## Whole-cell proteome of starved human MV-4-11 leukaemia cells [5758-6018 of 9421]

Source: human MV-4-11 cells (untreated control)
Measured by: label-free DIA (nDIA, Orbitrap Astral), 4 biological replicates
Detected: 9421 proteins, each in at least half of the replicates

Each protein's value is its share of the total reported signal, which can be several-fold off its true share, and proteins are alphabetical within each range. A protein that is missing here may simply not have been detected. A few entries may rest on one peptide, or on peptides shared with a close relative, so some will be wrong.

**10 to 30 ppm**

| symbol | protein id |
| --- | --- |
| ABCC11 | Q96J66 |
| ACSL5 | Q9ULC5 |
| ACTMAP | Q5BKX5 |
| ADPRHL1 | Q8NDY3 |
| AHCYL2 | Q96HN2 |
| AMMECR1 | Q9Y4X0 |
| AMZ2 | Q86W34 |
| ANXA3 | P12429 |
| AP5Z1 | O43299 |
| ARHGEF10L | Q9HCE6 |
| ARL6 | Q9H0F7 |
| ASXL2 | Q76L83 |
| ATG2B | Q96BY7 |
| ATN1 | P54259 |
| BBX | Q8WY36 |
| BCL7A | Q4VC05 |
| BCOR | Q6W2J9 |
| BNIP2 | Q12982 |
| BRCA1 | P38398 |
| BRIP1 | Q9BX63 |
| C2orf49 | Q9BVC5 |
| CAMKK2 | Q96RR4 |
| CASP4 | P49662 |
| CCDC106 | Q9BWC9 |
| CCDC117 | Q8IWD4 |
| CCDC32 | Q9BV29 |
| CCNL2 | Q96S94 |
| CCNY | Q8ND76 |
| CCPG1 | Q9ULG6 |
| CD300A | Q9UGN4 |
| CDK17 | Q00537 |
| CDKN2C | P42773 |
| CEP350 | Q5VT06 |
| CHD2 | O14647 |
| CHKA | P35790 |
| CHKB | Q9Y259 |
| CHPF2 | Q9P2E5 |
| CKLF | Q9UBR5 |
| CLCC1 | Q96S66 |
| CLEC16A | Q2KHT3 |
| CLN5 | O75503 |
| CLYBL | Q8N0X4 |
| CMPK2 | Q5EBM0 |
| CNOT4 | O95628 |
| CNOT8 | Q9UFF9 |
| COL6A1 | P12109 |
| CUEDC2 | Q9H467 |
| CUX2 | O14529 |
| DAPK3 | O43293 |
| DAXX | Q9UER7 |
| DDHD2 | O94830 |
| DDX11 | Q96FC9 |
| DDX59 | Q5T1V6 |
| DIAPH3 | Q9NSV4 |
| DNMBP | Q6XZF7 |
| DPAGT1 | Q9H3H5 |
| DPH6 | Q7L8W6 |
| DTNA | Q9Y4J8 |
| DUSP11 | O75319 |
| DYRK1B | Q9Y463 |
| DYSF | O75923 |
| EAF2 | Q96CJ1 |
| ERF | P50548 |
| ERICH1 | Q86X53 |
| ESRRA | P11474 |
| ETFRF1 | Q6IPR1 |
| ETNK2 | Q9NVF9 |
| FAM177A1 | Q8N128 |
| FAM210B | Q96KR6 |
| FAM78A | Q5JUQ0 |
| FANCG | O15287 |
| FASTKD1 | Q53R41 |
| FBRSL1 | Q9HCM7 |
| FBXO30 | Q8TB52 |
| FBXW9 | Q5XUX1 |
| FES | P07332 |
| FN3K | Q9H479 |
| FNDC3B | Q53EP0 |
| FOXK2 | Q01167 |
| FOXP2 | O15409 |
| FUT8 | Q9BYC5 |
| GIPC3 | Q8TF64 |
| GPR179 | Q6PRD1 |
| GTPBP3 | Q969Y2 |
| H2AX | P16104 |
| H3-3A | P84243 |
| HAAO | P46952 |
| HAUS3 | Q68CZ6 |
| HDAC7 | Q8WUI4 |
| HMX3 | A6NHT5 |
| HPS3 | Q969F9 |
| HSCB | Q8IWL3 |
| HUS1 | O60921 |
| IFI30 | P13284 |
| IFNGR1 | P15260 |
| IFT122 | Q9HBG6 |
| IGFBP4 | P22692 |
| INO80C | Q6PI98 |
| INTS15 | Q96N11 |
| IQGAP3 | Q86VI3 |
| IQSEC1 | Q6DN90 |
| ISCA1 | Q9BUE6 |
| ITM2B | Q9Y287 |
| KANK2 | Q63ZY3 |
| KANSL1 | Q7Z3B3 |
| KAT5 | Q92993 |
| KCT2 | Q8NC54 |
| KDM5A | P29375 |
| KHDC4 | Q7Z7F0 |
| KHNYN | O15037 |
| KIF1A | Q12756 |
| KIF3A | Q9Y496 |
| KLHL22 | Q53GT1 |
| KRIT1 | O00522 |
| L3MBTL2 | Q969R5 |
| LATS1 | O95835 |
| LGALS12 | Q96DT0 |
| LIAT1 | Q6ZQX7 |
| LRR1 | Q96L50 |
| MAN2A2 | P49641 |
| MAP1B | P46821 |
| MAP3K1 | Q13233 |
| MAP3K7 | O43318 |
| MAP4K2 | Q12851 |
| MAST3 | O60307 |
| MFSD1 | Q9H3U5 |
| MFSD3 | Q96ES6 |
| MFSD5 | Q6N075 |
| MMP24 | Q9Y5R2 |
| MPV17L2 | Q567V2 |
| MRM2 | Q9UI43 |
| MRPL32 | Q9BYC8 |
| MRPS18C | Q9Y3D5 |
| MSL2 | Q9HCI7 |
| MTCL2 | O94964 |
| MTF2 | Q9Y483 |
| MTMR1 | Q13613 |
| MTMR10 | Q9NXD2 |
| MTX3 | Q5HYI7 |
| NAA16 | Q6N069 |
| NCALD | P61601 |
| NDOR1 | Q9UHB4 |
| NDUFAF5 | Q5TEU4 |
| NHEJ1 | Q9H9Q4 |
| NME6 | O75414 |
| NOL12 | Q9UGY1 |
| NOTCH1 | P46531 |
| NPRL3 | Q12980 |
| NSMCE2 | Q96MF7 |
| NSRP1 | Q9H0G5 |
| NTHL1 | P78549 |
| NXF3 | Q9H4D5 |
| OFD1 | O75665 |
| PAN2 | Q504Q3 |
| PARP10 | Q53GL7 |
| PATZ1 | Q9HBE1 |
| PAXIP1 | Q6ZW49 |
| PCDHGA3 | Q9Y5H0 |
| PCDHGB2 | Q9Y5G2 |
| PCGF2 | P35227 |
| PDSS1 | Q5T2R2 |
| PHYKPL | Q8IUZ5 |
| PIAS1 | O75925 |
| PITPNM1 | O00562 |
| PLPPR3 | Q6T4P5 |
| PLXND1 | Q9Y4D7 |
| PMF1 | Q6P1K2 |
| PNKD | Q8N490 |
| PNPLA2 | Q96AD5 |
| PPM1L | Q5SGD2 |
| PRKAR1B | P31321 |
| PRUNE2 | Q8WUY3 |
| PYROXD1 | Q8WU10 |
| RAB5IF | Q9BUV8 |
| RAC3 | P60763 |
| RAD1 | O60671 |
| RAD51AP1 | Q96B01 |
| RAMAC | Q9BTL3 |
| RAP1GAP2 | Q684P5 |
| RAPGEF1 | Q13905 |
| RB1CC1 | Q8TDY2 |
| RBCK1 | Q9BYM8 |
| RBFA | Q8N0V3 |
| RC3H1 | Q5TC82 |
| RFK | Q969G6 |
| RFX5 | P48382 |
| RHOF | Q9HBH0 |
| RIPOR1 | Q6ZS17 |
| RLF | Q13129 |
| RNASEH1 | O60930 |
| RNASEL | Q05823 |
| ROMO1 | P60602 |
| RPAP2 | Q8IXW5 |
| RPS6KA5 | O75582 |
| RSBN1L | Q6PCB5 |
| SAC3D1 | A6NKF1 |
| SCYL3 | Q8IZE3 |
| SDSL | Q96GA7 |
| SELENBP1 | Q13228 |
| SETMAR | Q53H47 |
| SHCBP1 | Q8NEM2 |
| SIK3 | Q9Y2K2 |
| SKP2 | Q13309 |
| SLC20A1 | Q8WUM9 |
| SLC25A15 | Q9Y619 |
| SLC43A1 | O75387 |
| SLMAP | Q14BN4 |
| SMIM12 | Q96EX1 |
| SNX18 | Q96RF0 |
| SP3 | Q02447 |
| SPINT2 | O43291 |
| SPPL2B | Q8TCT7 |
| STK17B | O94768 |
| STK38L | Q9Y2H1 |
| STX17 | P56962 |
| TAF6L | Q9Y6J9 |
| TBXAS1 | P24557 |
| TCF20 | Q9UGU0 |
| TEC | P42680 |
| TENT4B | Q8NDF8 |
| TEX261 | Q6UWH6 |
| THEMIS2 | Q5TEJ8 |
| TJP2 | Q9UDY2 |
| TMEM128 | Q5BJH2 |
| TMEM186 | Q96B77 |
| TMEM259 | Q4ZIN3 |
| TMEM50B | P56557 |
| TMLHE | Q9NVH6 |
| TNRC6B | Q9UPQ9 |
| TOM1L1 | O75674 |
| TP53 | P04637 |
| TPK1 | Q9H3S4 |
| TRIM14 | Q14142 |
| TRMT11 | Q7Z4G4 |
| TRMT61B | Q9BVS5 |
| TSEN15 | Q8WW01 |
| TSEN2 | Q8NCE0 |
| UACA | Q9BZF9 |
| UBB/UBC | P0CG47 |
| UBE2L6 | O14933 |
| UCHL1 | P09936 |
| UPRT | Q96BW1 |
| UQCC6 | Q69YU5 |
| USP1 | O94782 |
| USP32 | Q8NFA0 |
| VAMP5 | O95183 |
| VARS2 | Q5ST30 |
| VHL | P40337 |
| VTI1A | Q96AJ9 |
| WDR35 | Q9P2L0 |
| WDR45 | Q9Y484 |
| WDR54 | Q9H977 |
| WEE1 | P30291 |
| WRAP53 | Q9BUR4 |
| WRN | Q14191 |
| YEATS4 | O95619 |
| ZC3H8 | Q8N5P1 |
| ZNF629 | Q9UEG4 |
| ZNF800 | Q2TB10 |
| ZNF830 | Q96NB3 |
| ZSWIM8 | A7E2V4 |